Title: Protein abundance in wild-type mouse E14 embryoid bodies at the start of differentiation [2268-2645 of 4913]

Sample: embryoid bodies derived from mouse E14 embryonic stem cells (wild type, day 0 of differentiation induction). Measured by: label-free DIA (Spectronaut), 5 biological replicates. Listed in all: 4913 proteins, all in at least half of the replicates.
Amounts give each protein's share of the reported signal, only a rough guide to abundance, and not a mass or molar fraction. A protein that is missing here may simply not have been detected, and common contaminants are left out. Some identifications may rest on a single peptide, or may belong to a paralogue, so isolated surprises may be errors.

2268. Phosphatidylinositol transfer protein alpha isoform (Pitpna) [37 ppm]
2269. Mitochondrial import inner membrane translocase subunit Tim17-B (Timm17b) [37 ppm]
2270. Phosphoglucomutase-1 (Pgm1) [37 ppm]
2271. RNA-binding protein 10 (Rbm10) [37 ppm]
2272. PHD finger protein 23 (Phf23) [37 ppm]
2273. Protein max (Max) [37 ppm]
2274. 17S U2 SnRNP complex component HTATSF1 (Htatsf1) [37 ppm]
2275. Nucleolar GTP-binding protein 2 (Gnl2) [37 ppm]
2276. Diphosphomevalonate decarboxylase (Mvd) [37 ppm]
2277. Adipose-secreted signaling protein (Adissp) [37 ppm]
2278. Glutathione S-transferase theta-2 (Gstt2) [37 ppm]
2279. Required for excision 1-B domain-containing protein (Rex1bd) [37 ppm]
2280. Transcription intermediary factor 1-alpha (Trim24) [37 ppm]
2281. Collagen alpha-1(I) chain (Col1a1) [37 ppm]
2282. Left-right determination factor 1 (Lefty1) [37 ppm]
2283. Magnesium-dependent phosphatase 1 (Mdp1) [37 ppm]
2284. La-related protein 7 (Larp7) [37 ppm]
2285. Gamma-soluble NSF attachment protein (Napg) [37 ppm]
2286. Carnitine O-palmitoyltransferase 1, liver isoform (Cpt1a) [37 ppm]
2287. Aflatoxin B1 aldehyde reductase member 2 (Akr7a2) [37 ppm]
2288. Isochorismatase domain-containing protein 2A (Isoc2a) [37 ppm]
2289. Dehydrogenase/reductase SDR family member 1 (Dhrs1) [37 ppm]
2290. Probable ATP-dependent RNA helicase DDX49 (Ddx49) [36 ppm]
2291. TBC1 domain family member 13 (Tbc1d13) [36 ppm]
2292. Protein O-GlcNAcase (Oga) [36 ppm]
2293. Laminin subunit gamma-1 (Lamc1) [36 ppm]
2294. Negative elongation factor B (Nelfb) [36 ppm]
2295. Alpha-adducin (Add1) [36 ppm]
2296. Transportin-2 (Tnpo2) [36 ppm]
2297. Protein IWS1 homolog (Iws1) [36 ppm]
2298. BAR/IMD domain-containing adapter protein 2 (Baiap2) [36 ppm]
2299. Xaa-Pro aminopeptidase 3 (Xpnpep3) [36 ppm]
2300. Ubiquitin-conjugating enzyme E2 A (Ube2a) [36 ppm]
2301. 3-mercaptopyruvate sulfurtransferase (Mpst) [36 ppm]
2302. Deoxynucleoside triphosphate triphosphohydrolase SAMHD1 (Samhd1) [36 ppm]
2303. 5'(3')-deoxyribonucleotidase, cytosolic type (Nt5c) [36 ppm]
2304. Protein phosphatase 1 regulatory subunit 14B (Ppp1r14b) [36 ppm]
2305. Actin-related protein 2/3 complex subunit 1A (Arpc1a) [36 ppm]
2306. Cytoplasmic 60S subunit biogenesis factor ZNF622 (Znf622) [36 ppm]
2307. Small ribosomal subunit protein bS16m (Mrps16) [36 ppm]
2308. Pyridoxal-dependent decarboxylase domain-containing protein 1 (Pdxdc1) [36 ppm]
2309. Gelsolin (Gsn) [36 ppm]
2310. DNA-directed RNA polymerase I subunit RPA49 (Polr1e) [36 ppm]
2311. Glutamate--cysteine ligase catalytic subunit (Gclc) [36 ppm]
2312. Ragulator complex protein LAMTOR1 (Lamtor1) [36 ppm]
2313. ATP-dependent RNA helicase DHX29 (Dhx29) [36 ppm]
2314. Large ribosomal subunit protein mL54 (Mrpl54) [36 ppm]
2315. Golgi to ER traffic protein 4 homolog (Get4) [36 ppm]
2316. Protein TASOR (Tasor) [36 ppm]
2317. Protein LTV1 homolog (Ltv1) [36 ppm]
2318. Synaptosomal-associated protein 23 (Snap23) [36 ppm]
2319. Endoplasmic reticulum-Golgi intermediate compartment protein 1 (Ergic1) [36 ppm]
2320. Mitochondrial glutamate carrier 1 (Slc25a22) [36 ppm]
2321. Small ribosomal subunit protein uS15m (Mrps15) [36 ppm]
2322. CXXC motif containing zinc binding protein (Czib) [36 ppm]
2323. Unconventional myosin-Va (Myo5a) [36 ppm]
2324. Synaptogyrin-2 (Syngr2) [36 ppm]
2325. Large ribosomal subunit protein mL49 (Mrpl49) [36 ppm]
2326. DNA helicase B (Helb) [36 ppm]
2327. Ribosomal RNA-processing protein 7 homolog A (Rrp7a) [36 ppm]
2328. SAP30-binding protein (Sap30bp) [36 ppm]
2329. REST corepressor 2 (Rcor2) [36 ppm]
2330. Major facilitator superfamily domain-containing protein 10 (Mfsd10) [36 ppm]
2331. Signal recognition particle receptor subunit beta (Srprb) [35 ppm]
2332. NADH dehydrogenase [ubiquinone] 1 beta subcomplex subunit 3 (Ndufb3) [35 ppm]
2333. DNA dC->dU-editing enzyme APOBEC-3 (Apobec3) [35 ppm]
2334. Ethanolaminephosphotransferase 1 (Selenoi) [35 ppm]
2335. Nuclear receptor subfamily 0 group B member 1 (Nr0b1) [35 ppm]
2336. EKC/KEOPS complex subunit Lage3 (Lage3) [35 ppm]
2337. Kinetochore-associated protein 1 (Kntc1) [35 ppm]
2338. Selenoprotein H (Selenoh) [35 ppm]
2339. Nucleolysin TIAR (Tial1) [35 ppm]
2340. NADH dehydrogenase [ubiquinone] iron-sulfur protein 2, mitochondrial (Ndufs2) [35 ppm]
2341. Medium-chain acyl-CoA ligase ACSF2, mitochondrial (Acsf2) [35 ppm]
2342. Guanine nucleotide-binding protein G(s) subunit alpha isoforms short (Gnas) [35 ppm]
2343. Transmembrane protein 19 (Tmem19) [35 ppm]
2344. 2-amino-3-ketobutyrate coenzyme A ligase, mitochondrial (Gcat) [35 ppm]
2345. Metaxin-2 (Mtx2) [35 ppm]
2346. Polypeptide N-acetylgalactosaminyltransferase 1 (Galnt1) [35 ppm]
2347. Dynein axonemal assembly factor 10 (Dnaaf10) [35 ppm]
2348. Glutaryl-CoA dehydrogenase, mitochondrial (Gcdh) [35 ppm]
2349. DET1- and DDB1-associated protein 1 (Dda1) [35 ppm]
2350. Transmembrane emp24 domain-containing protein 10 (Tmed10) [35 ppm]
2351. Protein FAM50A (Fam50a) [35 ppm]
2352. Phosphoenolpyruvate carboxykinase [GTP], mitochondrial (Pck2) [35 ppm]
2353. Proteasome assembly chaperone 2 (Psmg2) [35 ppm]
2354. N-alpha-acetyltransferase 35, NatC auxiliary subunit (Naa35) [35 ppm]
2355. Fibronectin (Fn1) [35 ppm]
2356. Tubulin alpha chain-like 3 (Tubal3) [35 ppm]
2357. Galectin-3 (Lgals3) [35 ppm]
2358. DNA ligase 3 (Lig3) [35 ppm]
2359. Vacuolar ATPase assembly protein VMA22 (Vma22) [35 ppm]
2360. Actin-binding protein WASF2 (Wasf2) [35 ppm]
2361. DNA polymerase epsilon subunit 3 (Pole3) [35 ppm]
2362. Cysteine and histidine-rich domain-containing protein 1 (Chordc1) [35 ppm]
2363. Coiled-coil domain-containing protein 6 (Ccdc6) [35 ppm]
2364. Pre-mRNA-splicing factor 38A (Prpf38a) [35 ppm]
2365. Something about silencing protein 10 (Utp3) [35 ppm]
2366. NADH dehydrogenase [ubiquinone] iron-sulfur protein 5 (Ndufs5) [35 ppm]
2367. NADH dehydrogenase [ubiquinone] 1 beta subcomplex subunit 7 (Ndufb7) [35 ppm]
2368. LLGL scribble cell polarity complex component 2 (Llgl2) [35 ppm]
2369. Zinc finger protein 706 (Znf706) [35 ppm]
2370. Mortality factor 4-like protein 2 (Morf4l2) [35 ppm]
2371. SUN domain-containing protein 2 (Sun2) [35 ppm]
2372. Tyrosine-protein phosphatase non-receptor type 6 (Ptpn6) [35 ppm]
2373. CD2-associated protein (Cd2ap) [34 ppm]
2374. BRI3-binding protein (Bri3bp) [34 ppm]
2375. NADH dehydrogenase [ubiquinone] 1 beta subcomplex subunit 6 (Ndufb6) [34 ppm]
2376. Probable RNA polymerase II nuclear localization protein SLC7A6OS (Slc7a6os) [34 ppm]
2377. Toll-interacting protein (Tollip) [34 ppm]
2378. Kinesin-like protein KIF14 (Kif14) [34 ppm]
2379. Mannosyl-oligosaccharide glucosidase (Mogs) [34 ppm]
2380. GPI inositol-deacylase (Pgap1) [34 ppm]
2381. Large ribosomal subunit protein uL4m (Mrpl4) [34 ppm]
2382. Nicotinate-nucleotide pyrophosphorylase [carboxylating] (Qprt) [34 ppm]
2383. MORF4 family-associated protein 1 (Mrfap1) [34 ppm]
2384. Oligoribonuclease, mitochondrial (Rexo2) [34 ppm]
2385. ATP-dependent RNA helicase SUPV3L1, mitochondrial (Supv3l1) [34 ppm]
2386. RING finger protein 17 (Rnf17) [34 ppm]
2387. Probable ATP-dependent RNA helicase DDX20 (Ddx20) [34 ppm]
2388. Basement membrane-specific heparan sulfate proteoglycan core protein (Hspg2) [34 ppm]
2389. Acylglycerol kinase, mitochondrial (Agk) [34 ppm]
2390. Glutathione S-transferase 3, mitochondrial (Mgst3) [34 ppm]
2391. Type-1 angiotensin II receptor-associated protein (Agtrap) [34 ppm]
2392. PRA1 family protein 3 (Arl6ip5) [34 ppm]
2393. Anaphase-promoting complex subunit 1 (Anapc1) [34 ppm]
2394. Zinc finger protein 593 (Znf593) [34 ppm]
2395. Fatty acid CoA ligase Acsl3 (Acsl3) [34 ppm]
2396. RNA-binding protein 38 (Rbm38) [34 ppm]
2397. Integrin-linked kinase-associated serine/threonine phosphatase 2C (Ilkap) [34 ppm]
2398. Protein SEC13 homolog (Sec13) [34 ppm]
2399. Low-density lipoprotein receptor (Ldlr) [34 ppm]
2400. Ragulator complex protein LAMTOR5 (Lamtor5) [34 ppm]
2401. Neurolysin, mitochondrial (Nln) [34 ppm]
2402. Translin-associated protein X (Tsnax) [34 ppm]
2403. Activating signal cointegrator 1 complex subunit 1 (Ascc1) [34 ppm]
2404. Cyclic AMP-dependent transcription factor ATF-1 (Atf1) [34 ppm, found in 4 of 5]
2405. Glycerol kinase (Gk) [34 ppm]
2406. Prelamin-A/C (Lmna) [34 ppm]
2407. CDK-activating kinase assembly factor MAT1 (Mnat1) [34 ppm]
2408. Protein FAM83H (Fam83h) [34 ppm]
2409. Dynein axonemal heavy chain 12 (Dnah12) [34 ppm]
2410. Protein BUD31 homolog (Bud31) [34 ppm]
2411. Ubiquitin carboxyl-terminal hydrolase 4 (Usp4) [34 ppm]
2412. Deoxycytidylate deaminase (Dctd) [34 ppm]
2413. Four and a half LIM domains protein 3 (Fhl3) [34 ppm]
2414. DnaJ homolog subfamily C member 17 (Dnajc17) [34 ppm]
2415. Pre-mRNA-splicing factor SYF1 (Xab2) [34 ppm]
2416. Borealin (Cdca8) [34 ppm]
2417. DNA primase small subunit (Prim1) [34 ppm]
2418. 1-phosphatidylinositol 3-phosphate 5-kinase (Pikfyve) [34 ppm]
2419. Alpha-endosulfine (Ensa) [33 ppm]
2420. SPRY domain-containing protein 4 (Spryd4) [33 ppm]
2421. Dynactin subunit 1 (Dctn1) [33 ppm]
2422. Ectonucleotide pyrophosphatase/phosphodiesterase family member 3 (Enpp3) [33 ppm]
2423. Proteasome subunit beta type-8 (Psmb8) [33 ppm]
2424. DnaJ homolog subfamily B member 11 (Dnajb11) [33 ppm]
2425. Negative elongation factor A (Nelfa) [33 ppm]
2426. Splicing factor 45 (Rbm17) [33 ppm]
2427. 7SK snRNA methylphosphate capping enzyme (Mepce) [33 ppm]
2428. PDZ and LIM domain protein 5 (Pdlim5) [33 ppm]
2429. DNA-directed RNA polymerase I subunit RPA12 (Polr1h) [33 ppm]
2430. Murinoglobulin-1 (Mug1/Mug2) [33 ppm]
2431. Core histone macro-H2A.2 (Macroh2a2) [33 ppm]
2432. Apoptosis-associated speck-like protein containing a CARD (Pycard) [33 ppm]
2433. TBC1 domain family member 17 (Tbc1d17) [33 ppm]
2434. Dihydrolipoyl dehydrogenase, mitochondrial (Dld) [33 ppm]
2435. DNA polymerase delta subunit 2 (Pold2) [33 ppm]
2436. Polyribonucleotide nucleotidyltransferase 1, mitochondrial (Pnpt1) [33 ppm]
2437. Ragulator complex protein LAMTOR3 (Lamtor3) [33 ppm]
2438. Single-stranded DNA-binding protein 3 (Ssbp3) [33 ppm]
2439. Mediator of DNA damage checkpoint protein 1 (Mdc1) [33 ppm]
2440. Nucleolar complex protein 3 homolog (Noc3l) [33 ppm]
2441. Alpha-actinin-2 (Actn2) [33 ppm]
2442. Ubiquitin carboxyl-terminal hydrolase 47 (Usp47) [33 ppm]
2443. Charged multivesicular body protein 2a (Chmp2a) [33 ppm]
2444. Zinc finger SWIM domain-containing protein 8 (Zswim8) [33 ppm]
2445. N-alpha-acetyltransferase 30 (Naa30) [33 ppm]
2446. tRNA (uracil-5-)-methyltransferase homolog A (Trmt2a) [33 ppm]
2447. Elongation factor-like GTPase 1 (Efl1) [33 ppm]
2448. Cell division cycle protein 27 homolog (Cdc27) [33 ppm]
2449. Peroxidasin homolog (Pxdn) [33 ppm]
2450. High affinity copper uptake protein 1 (Slc31a1) [33 ppm]
2451. Hepatocyte growth factor-regulated tyrosine kinase substrate (Hgs) [33 ppm]
2452. Dynactin subunit 3 (Dctn3) [33 ppm]
2453. Small ribosomal subunit protein uS2m (Mrps2) [33 ppm]
2454. Cytosolic Fe-S cluster assembly factor NUBP1 (Nubp1) [33 ppm]
2455. Poly(ADP-ribose) glycohydrolase (Parg) [33 ppm]
2456. Protein SDA1 homolog (Sdad1) [33 ppm]
2457. PAT complex subunit CCDC47 (Ccdc47) [33 ppm]
2458. Voltage-gated monoatomic cation channel TMEM109 (Tmem109) [33 ppm]
2459. BPTF-associated chromatin complex component 1 (Bacc1) [33 ppm]
2460. Glycogen synthase kinase-3 beta (Gsk3b) [33 ppm]
2461. SH3 domain-binding glutamic acid-rich-like protein 2 (Sh3bgrl2) [33 ppm]
2462. RB1-inducible coiled-coil protein 1 (Rb1cc1) [33 ppm]
2463. Guanylate kinase (Guk1) [33 ppm]
2464. RING-type E3 ubiquitin-protein ligase PPIL2 (Ppil2) [33 ppm]
2465. Spindle assembly abnormal protein 6 homolog (Sass6) [33 ppm]
2466. Partitioning defective 3 homolog (Pard3) [33 ppm]
2467. Adrenodoxin, mitochondrial (Fdx1) [32 ppm]
2468. Queuine tRNA-ribosyltransferase accessory subunit 2 (Qtrt2) [32 ppm]
2469. Serpin B6 (Serpinb6) [32 ppm]
2470. Ankyrin repeat and SAM domain-containing protein 1A (Anks1a) [32 ppm]
2471. DNA replication complex GINS protein PSF1 (Gins1) [32 ppm]
2472. tRNA (32-2'-O)-methyltransferase regulator THADA (Thada) [32 ppm]
2473. Mannose-1-phosphate guanylyltransferase catalytic subunit beta (Gmppb) [32 ppm]
2474. Breast cancer anti-estrogen resistance protein 1 (Bcar1) [32 ppm]
2475. WD repeat domain phosphoinositide-interacting protein 2 (Wipi2) [32 ppm]
2476. Mitochondrial import inner membrane translocase subunit Tim23 (Timm23) [32 ppm]
2477. Polyribonucleotide 5'-hydroxyl-kinase Clp1 (Clp1) [32 ppm]
2478. Type 2 phosphatidylinositol 4,5-bisphosphate 4-phosphatase (Pip4p2) [32 ppm]
2479. Protein farnesyltransferase subunit beta (Fntb) [32 ppm]
2480. Probable ATP-dependent RNA helicase DDX10 (Ddx10) [32 ppm]
2481. Mitochondrial carrier homolog 1 (Mtch1) [32 ppm]
2482. Dynein light chain Tctex-type 1 (Dynlt1) [32 ppm]
2483. Probable E3 ubiquitin-protein ligase HERC4 (Herc4) [32 ppm]
2484. Protein MEMO1 (Memo1) [32 ppm]
2485. V-type proton ATPase 16 kDa proteolipid subunit c (Atp6v0c) [32 ppm]
2486. Cohesin subunit SA-1 (Stag1) [32 ppm]
2487. N-acetylneuraminate lyase (Npl) [32 ppm]
2488. Peroxisomal trans-2-enoyl-CoA reductase (Pecr) [32 ppm]
2489. Zinc-regulated GTPase metalloprotein activator 1 (Zng1) [32 ppm]
2490. General transcription factor IIE subunit 2 (Gtf2e2) [32 ppm]
2491. Cytokine receptor-like factor 3 (Crlf3) [32 ppm]
2492. Protein ARK2N (Ark2n) [32 ppm]
2493. Prostaglandin F2 receptor negative regulator (Ptgfrn) [32 ppm]
2494. E3 ubiquitin-protein ligase RNF181 (Rnf181) [32 ppm]
2495. Segment polarity protein dishevelled homolog DVL-2 (Dvl2) [32 ppm]
2496. Reactive oxygen species modulator 1 (Romo1) [32 ppm]
2497. Mitochondrial inner membrane m-AAA protease component AFG3L2 (Afg3l2) [32 ppm]
2498. 2-oxoisovalerate dehydrogenase subunit beta, mitochondrial (Bckdhb) [32 ppm]
2499. Very-long-chain (3R)-3-hydroxyacyl-CoA dehydratase 2 (Hacd2) [32 ppm]
2500. [Pyruvate dehydrogenase (acetyl-transferring)] kinase isozyme 3, mitochondrial (Pdk3) [32 ppm]
2501. Atlastin-2 (Atl2) [32 ppm]
2502. Histone-lysine N-methyltransferase 2C (Kmt2c) [32 ppm]
2503. Diphthine methyltransferase (Dph7) [32 ppm]
2504. Protein FAM3C (Fam3c) [31 ppm]
2505. Thiopurine S-methyltransferase (Tpmt) [31 ppm]
2506. Serine/threonine-protein phosphatase 2B catalytic subunit beta isoform (Ppp3cb) [31 ppm]
2507. Stromal membrane-associated protein 1 (Smap1) [31 ppm]
2508. Zinc finger C2HC domain-containing protein 1A (Zc2hc1a) [31 ppm]
2509. Integrator complex subunit 8 (Ints8) [31 ppm]
2510. Deoxyribose-phosphate aldolase (Dera) [31 ppm]
2511. Large ribosomal subunit protein uL15m (Mrpl15) [31 ppm]
2512. N-alpha-acetyltransferase 20 (Naa20) [31 ppm]
2513. Dedicator of cytokinesis protein 6 (Dock6) [31 ppm]
2514. FAS-associated factor 2 (Faf2) [31 ppm]
2515. NADH dehydrogenase [ubiquinone] 1 alpha subcomplex assembly factor 2 (Ndufaf2) [31 ppm]
2516. Nck-associated protein 1 (Nckap1) [31 ppm]
2517. Poly [ADP-ribose] polymerase 2 (Parp2) [31 ppm]
2518. Mitochondrial import inner membrane translocase subunit TIM16 (Pam16) [31 ppm]
2519. MOB kinase activator 1B (Mob1b/Mob1a) [31 ppm]
2520. Cell division control protein 45 homolog (Cdc45) [31 ppm]
2521. Metastasis-associated protein MTA1 (Mta1) [31 ppm]
2522. Protein-L-isoaspartate(D-aspartate) O-methyltransferase (Pcmt1) [31 ppm]
2523. Dolichol-phosphate mannosyltransferase subunit 3 (Dpm3) [31 ppm]
2524. RAB7A-interacting MON1-CCZ1 complex subunit 1 (Rimoc1) [31 ppm]
2525. N-terminal Xaa-Pro-Lys N-methyltransferase 1 (Ntmt1) [31 ppm]
2526. Syntaxin-binding protein 2 (Stxbp2) [31 ppm]
2527. RNA guanine-N7 methyltransferase activating subunit (Ramac) [31 ppm]
2528. Dynamin-like GTPase OPA1, mitochondrial (Opa1) [31 ppm]
2529. Mitogen-activated protein kinase 14 (Mapk14) [31 ppm]
2530. Lysosomal alpha-mannosidase (Man2b1) [31 ppm]
2531. Sphingosine-1-phosphate lyase 1 (Sgpl1) [31 ppm]
2532. Serine/threonine-protein phosphatase 1 regulatory subunit 10 (Ppp1r10) [31 ppm]
2533. Nucleoporin NUP188 (Nup188) [31 ppm]
2534. High mobility group protein 20A (Hmg20a) [31 ppm]
2535. G2 and S phase-expressed protein 1 (Gtse1) [31 ppm]
2536. Ubiquitin-protein ligase E3C (Ube3c) [31 ppm]
2537. Protein cordon-bleu (Cobl) [31 ppm]
2538. Phosphorylated adapter RNA export protein (Phax) [31 ppm]
2539. MOB-like protein phocein (Mob4) [31 ppm]
2540. Glutathione S-transferase LANCL1 (Lancl1) [31 ppm]
2541. SH2/SH3 adapter protein Nck1 (Nck1) [31 ppm]
2542. Large ribosomal subunit protein mL37 (Mrpl37) [31 ppm]
2543. Kinesin-like protein KIF20B (Kif20b) [31 ppm]
2544. RNA-binding protein Ro60 (RO60) [31 ppm]
2545. Aurora kinase B (Aurkb) [31 ppm]
2546. Transcription initiation factor TFIID subunit 9 (Taf9) [30 ppm]
2547. Nicastrin (Ncstn) [30 ppm]
2548. NADH dehydrogenase [ubiquinone] 1 beta subcomplex subunit 11, mitochondrial (Ndufb11) [30 ppm]
2549. CLIP-associating protein 1 (Clasp1) [30 ppm]
2550. E3 ubiquitin-protein ligase TRIM33 (Trim33) [30 ppm]
2551. Sortilin (Sort1) [30 ppm]
2552. Prolyl-tRNA synthetase associated domain-containing protein 1 (Prorsd1) [30 ppm]
2553. E3 ubiquitin-protein ligase RBBP6 (Rbbp6) [30 ppm]
2554. U3 small nucleolar RNA-associated protein NOL7 (Nol7) [30 ppm]
2555. AN1-type zinc finger protein 1 (Zfand1) [30 ppm]
2556. Talin-2 (Tln2) [30 ppm]
2557. Tetratricopeptide repeat protein 1 (Ttc1) [30 ppm]
2558. Cathepsin B (Ctsb) [30 ppm]
2559. Polymerase delta-interacting protein 2 (Poldip2) [30 ppm]
2560. ER membrane protein complex subunit 1 (Emc1) [30 ppm]
2561. CCR4-NOT transcription complex subunit 10 (Cnot10) [30 ppm]
2562. Nuclear inhibitor of protein phosphatase 1 (Ppp1r8) [30 ppm]
2563. Zinc finger Ran-binding domain-containing protein 2 (Zranb2) [30 ppm]
2564. ATP-dependent RNA helicase DDX50 (Ddx50) [30 ppm]
2565. Nucleolar protein 10 (Nol10) [30 ppm]
2566. Aspartate--tRNA ligase, mitochondrial (Dars2) [30 ppm]
2567. Osteoclast-stimulating factor 1 (Ostf1) [30 ppm]
2568. Induced myeloid leukemia cell differentiation protein Mcl-1 homolog (Mcl1) [30 ppm]
2569. Protein phosphatase methylesterase 1 (Ppme1) [30 ppm]
2570. Elongator complex protein 5 (Elp5) [30 ppm]
2571. Annexin A4 (Anxa4) [30 ppm]
2572. Plasma protease C1 inhibitor (Serping1) [30 ppm, found in 4 of 5]
2573. Pseudouridylate synthase 1 homolog (Pus1) [30 ppm]
2574. ER membrane protein complex subunit 2 (Emc2) [30 ppm]
2575. RNA polymerase II-associated protein 1 (Rpap1) [30 ppm]
2576. Laminin subunit alpha-5 (Lama5) [30 ppm]
2577. U6 snRNA phosphodiesterase 1 (Usb1) [30 ppm]
2578. HIG1 domain family member 1A, mitochondrial (Higd1a) [30 ppm]
2579. Protein arginine N-methyltransferase 7 (Prmt7) [30 ppm]
2580. GPN-loop GTPase 3 (Gpn3) [30 ppm]
2581. Proto-oncogene tyrosine-protein kinase Src (Src) [30 ppm]
2582. Protein FAM184B (Fam184b) [30 ppm]
2583. Ragulator complex protein LAMTOR4 (Lamtor4) [30 ppm]
2584. TIMELESS-interacting protein (Tipin) [30 ppm]
2585. Methylcrotonoyl-CoA carboxylase beta chain, mitochondrial (Mccc2) [30 ppm]
2586. YTH domain-containing family protein 1 (Ythdf1) [30 ppm]
2587. Neuroguidin (Ngdn) [30 ppm]
2588. Coiled-coil domain-containing protein 43 (Ccdc43) [30 ppm]
2589. Drebrin (Dbn1) [30 ppm]
2590. Misshapen-like kinase 1 (Mink1) [30 ppm]
2591. tRNA (adenine(58)-N(1))-methyltransferase non-catalytic subunit TRM6 (Trmt6) [30 ppm]
2592. Origin recognition complex subunit 6 (Orc6) [30 ppm]
2593. Tensin-3 (Tns3) [30 ppm]
2594. DNA excision repair protein ERCC-6-like (Ercc6l) [29 ppm]
2595. Zinc finger protein 428 (Znf428) [29 ppm]
2596. Nidogen-2 (Nid2) [29 ppm]
2597. Zinc finger CCCH domain-containing protein 15 (Zc3h15) [29 ppm]
2598. Transmembrane protein 263 (Tmem263) [29 ppm]
2599. Alpha-centractin (Actr1a) [29 ppm]
2600. Putative ATP-dependent RNA helicase DHX57 (Dhx57) [29 ppm]
2601. Ubiquitin-like modifier-activating enzyme 5 (Uba5) [29 ppm]
2602. Fructose-1,6-bisphosphatase isozyme 2 (Fbp2) [29 ppm]
2603. Transmembrane protein 126A (Tmem126a) [29 ppm]
2604. Death domain-associated protein 6 (Daxx) [29 ppm]
2605. Guanine nucleotide-binding protein G(I)/G(S)/G(O) subunit gamma-2 (Gng2) [29 ppm]
2606. Pre-mRNA-splicing factor ISY1 homolog (Isy1) [29 ppm]
2607. Ubiquitin-conjugating enzyme E2 Q1 (Ube2q1) [29 ppm]
2608. Acyl-protein thioesterase 2 (Lypla2) [29 ppm]
2609. EARP and GARP complex-interacting protein 1 (Eipr1) [29 ppm]
2610. Histone H3-like centromeric protein A (Cenpa) [29 ppm]
2611. E3 ubiquitin-protein ligase UBR5 (Ubr5) [29 ppm]
2612. Pleckstrin homology domain-containing family A member 7 (Plekha7) [29 ppm]
2613. Large ribosomal subunit protein uL22m (Mrpl22) [29 ppm]
2614. Protein disulfide-isomerase TMX3 (Tmx3) [29 ppm]
2615. Nucleoporin p58/p45 (Nup58) [29 ppm]
2616. Serine/threonine-protein phosphatase 6 regulatory ankyrin repeat subunit A (Ankrd28) [29 ppm]
2617. Scaffold protein ILK (Ilk) [29 ppm]
2618. A-kinase anchor protein 9 (Akap9) [29 ppm]
2619. F-box only protein 2 (Fbxo2) [29 ppm]
2620. COMM domain-containing protein 10 (Commd10) [29 ppm]
2621. Hyaluronan mediated motility receptor (Hmmr) [29 ppm]
2622. Phosphatidylinositol-3-phosphatase SAC1 (Sacm1l) [29 ppm]
2623. Desmoplakin (Dsp) [29 ppm]
2624. Pre-mRNA-splicing factor CWC25 homolog (Cwc25) [29 ppm]
2625. Protein FAM98A (Fam98a) [29 ppm]
2626. NADH dehydrogenase [ubiquinone] 1 alpha subcomplex subunit 2 (Ndufa2) [29 ppm]
2627. NAD(P) transhydrogenase, mitochondrial (Nnt) [29 ppm]
2628. Hippocalcin-like protein 1 (Hpcal1) [29 ppm]
2629. G kinase-anchoring protein 1 (Gkap1) [29 ppm]
2630. Vesicle-associated membrane protein 2 (Vamp2) [29 ppm]
2631. Gamma-glutamyl hydrolase (Ggh) [29 ppm]
2632. Golgi reassembly-stacking protein 2 (Gorasp2) [29 ppm]
2633. NADH dehydrogenase [ubiquinone] 1 beta subcomplex subunit 4 (Ndufb4) [29 ppm]
2634. Nucleoporin NDC1 (Ndc1) [29 ppm]
2635. COP9 signalosome complex subunit 7b (Cops7b) [29 ppm]
2636. Pre-rRNA-processing protein TSR2 homolog (Tsr2) [29 ppm]
2637. Haloacid dehalogenase-like hydrolase domain-containing protein 2 (Hdhd2) [29 ppm]
2638. rRNA-processing protein FCF1 homolog (Fcf1) [29 ppm]
2639. Nucleolar pre-ribosomal-associated protein 1 (Urb1) [29 ppm]
2640. Charged multivesicular body protein 1a (Chmp1a) [29 ppm]
2641. Transmembrane protein 14C (Tmem14c) [29 ppm]
2642. C-terminal-binding protein 1 (Ctbp1) [29 ppm]
2643. 14 kDa phosphohistidine phosphatase (Phpt1) [29 ppm]
2644. Tetratricopeptide repeat protein 5 (Ttc5) [29 ppm]
2645. Cytochrome b-c1 complex subunit 10 (Uqcr11) [29 ppm]